ydfZ Putative selenoprotein YdfZ, Escherichia coli

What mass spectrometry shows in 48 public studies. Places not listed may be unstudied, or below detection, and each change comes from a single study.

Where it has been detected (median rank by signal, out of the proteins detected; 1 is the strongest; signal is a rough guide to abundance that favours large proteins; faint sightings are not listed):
  cultured cells (Escherichia coli with Eggerthella lenta): rank 60 of 1300 (1 study)
  cultured cells (Escherichia coli with Escherichia phage hildybeyeler): rank 230 of 2400 (1 study)
  cultured cells: rank 370 of 1700 (37 studies, middle half 160 to 570)
  biofilm: rank 730 of 2100 (2 studies, 310 to 1200)
  SNU-C5 cells (Homo sapiens with Escherichia coli): rank 5200 of 9100 (1 study)

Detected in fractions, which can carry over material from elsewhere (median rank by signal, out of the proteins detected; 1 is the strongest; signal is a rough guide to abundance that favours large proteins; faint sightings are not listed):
  cultured cells, soluble fraction: rank 180 of 2100 (1 study)
  cultured cells, insoluble fraction: rank 270 of 2000 (2 studies, 110 to 430)

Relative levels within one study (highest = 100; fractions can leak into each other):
  fractions of cultured cells: Tris-soluble fraction 100, Tris/Triton X-100-soluble fraction 9

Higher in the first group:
  editing-deficient IleRS vs wild-type IleRS, both with clpB deletion and valine added [Escherichia coli K-12 cells]: 2.3× (n=4)
  relA spoT double mutant vs wild type [Escherichia coli MG1655 cultures grown to mid-log phase]: 7.4× (n=3)
  early stationary phase vs exponential phase [Escherichia coli K-12 DH5α cells grown in M9LB medium]: 9.9× (n=3)
  nitroxoline-resistant mutant M10 vs wild type [Escherichia coli ATCC 25922 grown to early stationary phase in Mueller-Hinton broth]: 1.7× (n=4)
  0.45 mM glyphosate from start (chronic) vs vehicle control [Escherichia coli K-12 MG1655 cultures in minimal medium]: 1.5× (n=3)
  0.05 mM IPTG vs no IPTG, phaB plasmid [engineered E. coli strain MX203 cultures]: 3× (n=3)
  0.5 mM IPTG vs no IPTG, phaB plasmid [engineered E. coli strain MX203 cultures]: 4.9× (n=3)
  EPEC-0 infection (2 h) vs uninfected [human SNU-C5 colorectal cancer cells]: 9.1× (n=2)
  EPEC-1 infection (2 h) vs uninfected [human SNU-C5 colorectal cancer cells]: 35× (n=2)
  EPEC-2 infection (2 h) vs uninfected [human SNU-C5 colorectal cancer cells]: 35× (n=2)
  EPEC-1 TirAA infection (2 h) vs uninfected [human SNU-C5 colorectal cancer cells]: 51× (n=2)

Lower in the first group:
  TMN-selected variant TMN_2 vs parental strain, both water controls [biofilms of Escherichia coli variant TMN_2 derived from strain Ec1655 vs biofilms of Escherichia coli strain Ec1655]: 2.4× (n=4)
  dnaKJ deletion vs wild type [Escherichia coli MG1655 cells grown in LB]: 1.7× (n=2)
  CP4-57 prophage deletion vs wild type, both with pMW118 vector [Escherichia coli BW25113 cultures carrying the pMW118 vector]: 2.7× (n=3)
  human serum vs RPMI medium, 2 h [Escherichia coli clinical strain B36 cells]: 4.5× (n=6)
  human serum vs RPMI medium, 2 h [Escherichia coli clinical strain MS14384 cells]: 4.4× (n=6)
  human serum vs RPMI medium, 2 h [Escherichia coli clinical strain MS14387 cells]: 3.2× (n=6)
  aerobic vs anaerobic growth, wild type [uropathogenic Escherichia coli CFT073 cells grown in MOPS glucose minimal medium]: 37× (n=3)
  fur deletion vs wild type, aerobic growth [Escherichia coli K-12 MG1655 cells grown in MOPS glucose minimal medium]: 2.3× (n=3)
  fur ryhB double deletion vs wild type, aerobic growth [Escherichia coli K-12 MG1655 cells grown in MOPS glucose minimal medium]: 1.7× (n=3)
  aerobic vs anaerobic growth, wild type [Escherichia coli K-12 MG1655 cells grown in MOPS glucose minimal medium]: 25× (n=3)
  carbon starvation (4 h in M9 salts without carbon) vs exponential growth in LB [Escherichia coli K-12 cultures grown in LB]: 15× (n=2)
  recA deletion vs wild type, both treated with ciprofloxacin [Escherichia coli ATCC 25922 cultures in LB medium]: 1.9× (n=6)
  recA deletion vs wild type, both treated with ciprofloxacin [Escherichia coli clinical isolate FI14 cultures in LB medium]: 7.3× (n=6)
  0.95 mM glyphosate from start (chronic) vs vehicle control [Escherichia coli K-12 MG1655 cultures in minimal medium]: 1.5× (n=3)
  evolved clones after 18 rounds of adaptive evolution vs starting unevolved strain [engineered fermentation-deficient Escherichia coli CM15 strain expressing the rBOX fatty-alcohol pathway, grown on glucose in M9 medium]: 2.3× (n=3)
  Resc4 expression vs natural metC expression [soluble fraction of E. coli delta metC cells grown in minimal medium to stationary phase]: 8.8× (n=3)

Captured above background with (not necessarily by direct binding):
  PL10 probe enrichment vs DMSO [probe-labelled proteins enriched from live Escherichia coli K12 ΔpdxJ cells]: 20× (n=3)
  DXPS-ABP 1 adduct pull-down vs biotin control [pull-downs from Escherichia coli MG1655 lysate with immobilized DXPS-ABP 1 adducts]: 2.5× (n=3, technical repeats)

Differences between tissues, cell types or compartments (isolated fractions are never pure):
  Tris/Triton X-100-soluble fraction vs Tris-soluble fraction [Escherichia coli K-12 MG1655 cells grown in LB to early stationary phase]: 7.6× lower (n=3)